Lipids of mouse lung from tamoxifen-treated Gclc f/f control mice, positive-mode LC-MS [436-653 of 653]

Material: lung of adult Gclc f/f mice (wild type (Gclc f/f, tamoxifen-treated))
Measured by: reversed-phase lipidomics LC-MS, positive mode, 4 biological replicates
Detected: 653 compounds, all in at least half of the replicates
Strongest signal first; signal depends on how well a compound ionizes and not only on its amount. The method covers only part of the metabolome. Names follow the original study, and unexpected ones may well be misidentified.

436. Cer 18:1;O2/22:2
437. DG 16:0_18:1
438. PE 36:6
439. CAR 16:3
440. SM 42:4;2O
441. DG 18:0_20:3
442. LPE 24:0
443. Cer 18:1;O2/21:0
444. CAR 20:3
445. PC O-39:5
446. DG 18:2_18:3
447. PE 35:1
448. SM 44:0;2O
449. SM 38:4;O3
450. CAR 20:1
451. LPC 22:4
452. TG 14:0_15:0_16:0
453. LPE O-20:1
454. Cer 18:1;O2/16:0;O
455. NAE 18:2
456. CAR 7:0
457. PC 30:2
458. CAR 22:6
459. NAE 18:1
460. Cer 18:1;O2/22:0;O
461. SM 33:1;O3
462. PC 34:5
463. Cer 18:1;O2/24:1;O
464. AHexCer 45:2;3O
465. SM 18:1;O2/20:3
466. PC O-35:1
467. SM 18:1;2O/24:0
468. Cer 18:1;O2/19:0
469. LPC 22:1
470. PC 28:1
471. DG 18:2_20:4
472. SM 22:1;O2/14:0
473. DG 16:0_18:3
474. LPC 21:0
475. HexCer 18:1;O2/23:0;O
476. PE P-16:0_18:3
477. ST 24:1;O3;G/22:2
478. Cer 18:1;O2/24:3
479. SM 30:1;O2
480. LPC 26:0
481. Cer 42:3;O4
482. ST 24:2;O4/21:2;O
483. DG 18:1_22:5
484. LPC 28:0
485. PC O-32:3
486. LPE O-18:3
487. LPE 20:1
488. TG 14:0_15:0_16:1
489. DG 16:0_20:3
490. HexCer 18:1;O2/18:0
491. PC 31:3
492. Cer 20:1;O2/26:0
493. DG 18:2_22:6
494. NAE 15:4
495. DG 18:2_22:5
496. SM 40:4;2O
497. SM 18:1;2O/21:1
498. Cer 18:0;O2/23:0
499. SM 39:0;2O
500. CerP 18:1;O2/16:3
501. ST 29:2;O;Hex;FA 13:1
502. HexCer 18:1;O2/20:0
503. NAE 14:0
504. LPE 22:5
505. HexCer 18:1;O2/16:0;O
506. PC 26:0
507. Cer 17:1;O2/16:0
508. NAE 21:1
509. CAR 20:0
510. NAE 17:2
511. PC O-41:11
512. Cer 20:0;O2/24:0
513. LPC 17:1
514. PE P-15:0_18:1
515. AHexCer 43:3;3O
516. CAR 22:5
517. LPC 24:2
518. TG 10:0_16:0_15:1;1O
519. PE P-17:0_18:2
520. TG 9:0_16:0_18:2
521. PC O-35:4
522. NAE 22:1
523. CAR 24:1
524. DG 16:1_18:2
525. PC O-37:9
526. CAR 26:1
527. PC 22:0
528. Cer 18:0;O2/24:0;O
529. CAR 17:1
530. SM 36:3;O2
531. HexCer 18:1;O2/23:0
532. SM 38:1;O3
533. DG 16:0_16:0
534. CAR 13:0
535. DG 18:2_20:1
536. Cer 18:1;O2/17:0
537. LPC 26:1
538. ST 24:2;O4/24:5
539. Cer 41:0;O4
540. CAR 14:1
541. ST 29:1;O;Hex;FA 22:2
542. ST 24:1;O2;G/26:3;O
543. CAR 16:4
544. SM 32:0;O2
545. CAR 17:0
546. NAE 21:2
547. TG 9:0_16:0_18:1
548. CAR 22:0
549. HexCer 18:1;O2/24:2
550. CerP 18:1;O2/12:0
551. NAE 24:1
552. PE 35:2
553. Cer 18:0;O2/22:0;O
554. NAE 20:3
555. Cer 20:1;O2/24:0;O
556. SM 37:2;O3
557. NAE 14:1
558. PC O-38:0
559. LPC 26:2
560. PC O-33:9
561. LPE 16:1
562. NAE 19:1
563. Cer 19:0;O2/24:0
564. TG 10:0_18:2_18:3
565. PC O-35:3
566. PC 26:1
567. CAR 13:1
568. NAE 22:6
569. DG 16:0_16:1 | found in 3 of 4
570. CAR 24:2
571. NAE 26:0
572. DG 18:0_18:1
573. SM 33:0;O2
574. Cer 46:4;O4
575. Cer 20:1;O2/26:0;O
576. LPE O-17:1
577. NAE 18:4
578. PC O-31:4
579. NAE 22:0
580. LPE O-16:2
581. PC 20:0
582. PE P-16:0_17:1
583. LPC 25:0
584. CAR 26:2
585. SM 14:0;2O/28:2 | found in 3 of 4
586. LPC 22:2
587. PC O-43:7
588. NAE 19:5
589. NAE 28:0
590. CAR 22:4
591. HexCer 18:1;O2/25:0;O | found in 3 of 4
592. CAR 22:1
593. TG 16:0_16:0_19:0
594. NAE 19:2
595. PC O-23:1
596. SM 15:0;O2/15:1
597. NAE 15:1
598. CerP 19:2;O2/15:2
599. CAR 22:2
600. ST 24:2;O4/18:2
601. LPE 17:0
602. CAR 14:0
603. Cer 22:1;O2/26:0 | found in 3 of 4
604. PE 30:0 | found in 3 of 4
605. Cer 42:1;O4
606. NAE 21:0
607. PC 24:0
608. LPC 19:1
609. NAE 20:4
610. Cer 18:1;O2/23:0;O
611. Cer 48:4;O4 | found in 3 of 4
612. ST 27:1;O;Hex;FA 24:4 | found in 3 of 4
613. NAE 22:2
614. NAE 28:7
615. NAE 27:0
616. LPE 22:0
617. Cer 18:2;O2/25:1;O2
618. NAE 24:4
619. SM 32:2;O2
620. SM 14:1;O2/18:1
621. NAE 24:0 | found in 3 of 4
622. LPE 20:5
623. CE 18:2 | found in 3 of 4
624. PC 28:3
625. SM 32:1;O3
626. LPC 14:1
627. CAR 23:0
628. LPC 16:3
629. HexCer 18:1;O2/18:1
630. SM 33:2;O2
631. NAE 26:4
632. NAE 17:4
633. Cer 18:0;O2/23:0;O
634. Cer 20:1;O3/24:0
635. SM 31:1;O2
636. Cer 20:1;O2/16:0;O | found in 3 of 4
637. Cer 42:4;O4 | found in 3 of 4
638. Cer 46:3;O4
639. Cer 20:1;O2/26:1;O
640. CE 20:4 | found in 3 of 4
641. Cer 44:1;O4 | found in 3 of 4
642. NAE 28:4
643. NAE 20:5
644. NAE 26:3
645. LPC 16:2
646. NAE 24:2
647. Cer 20:0;O2/26:0 | found in 2 of 4
648. Cer 20:1;O2/24:1;O | found in 2 of 4
649. Cer 45:4;O4 | found in 2 of 4
650. NAE 23:0 | found in 2 of 4
651. Cer 22:3;O2/24:1;O2 | found in 3 of 4
652. NAE 24:3 | found in 2 of 4
653. HexCer 20:1;O2/26:1 | found in 3 of 4